== psuG – Pseudouridine-5'-phosphate glycosidase in Escherichia coli ==

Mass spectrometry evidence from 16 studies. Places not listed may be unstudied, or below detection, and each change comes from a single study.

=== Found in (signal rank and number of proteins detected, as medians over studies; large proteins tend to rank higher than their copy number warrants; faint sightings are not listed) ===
* bdelloplasts (Escherichia coli with Bdellovibrio bacteriovorus) — #62 of 670 (1 study)
* cultured cells — #1100 of 2200 (8 studies, middle half 990 to 1300)
* biofilm — #1300 of 2300 (1 study)
* cultured cells (Escherichia coli with Escherichia virus T7) — #1700 of 2700 (1 study)

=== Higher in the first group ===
* Escherichia coli clinical strain B36 cells; human serum vs RPMI medium, 2 h: 3.7-fold (n=6)
* uropathogenic Escherichia coli CFT073 cells grown in MOPS glucose minimal medium; fur ryhB double deletion vs wild type, anaerobic growth: 2.1-fold (n=3)
* Escherichia coli K-12 MG1655 cultures; 5x rnpA49 amplification vs rnpA49 parent, both at 30 C: 1.4-fold (n=2)
* Escherichia coli K-12 MG1655 cultures; 5x rnpA49 amplification vs rnpA49 parent, both at 40 C: 1.4-fold (n=2)
* Escherichia coli BW25113 cells grown in Mueller Hinton broth, stationary phase; tolC ybjP double deletion vs wild type, stationary phase: 1.6-fold (n=3)

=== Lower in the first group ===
* Escherichia coli W3110 Δrha cells carrying a rhamnose-inducible expression vector, grown in LB; periplasmic hGH production (Hbp signal peptide) vs empty vector: quantified only in empty vector (n=3)
* Escherichia coli W3110 Δrha cells carrying a rhamnose-inducible expression vector, grown in LB; periplasmic hGH production (OmpA signal peptide) vs empty vector: quantified only in empty vector (n=3)
* Escherichia coli W3110 Δrha cells carrying a rhamnose-inducible expression vector, grown in LB; periplasmic hGH production (PhoA signal peptide) vs empty vector: quantified only in empty vector (n=3)
* uropathogenic Escherichia coli CFT073 cells grown in MOPS glucose minimal medium; aerobic vs anaerobic growth, wild type: 2.1-fold (n=3)
* Escherichia coli K-12 cultures; reduced CM-AMP1 (sub-lethal) vs untreated: 1.9-fold (n=5)
* Escherichia coli ATCC 25922 grown to early stationary phase in Mueller-Hinton broth; nitroxoline-resistant mutant M1 vs wild type: 1.9-fold (n=4)
* Escherichia coli ATCC 25922 grown to early stationary phase in Mueller-Hinton broth; nitroxoline-resistant mutant M10 vs wild type: 2.5-fold (n=4)
* Escherichia coli K-12 MG1655 cultures; lon E240K suppressor vs rnpA49 parent, both at 30 C: 1.9-fold (n=2)
* Escherichia coli K-12 MG1655 cultures; lon E240K suppressor vs rnpA49 parent, both at 40 C: 1.6-fold (n=2)
* Escherichia coli ATCC 25922 cells grown in LB to early stationary phase; corramycin (0.125x MIC) vs DMSO: 1.8-fold (n=4)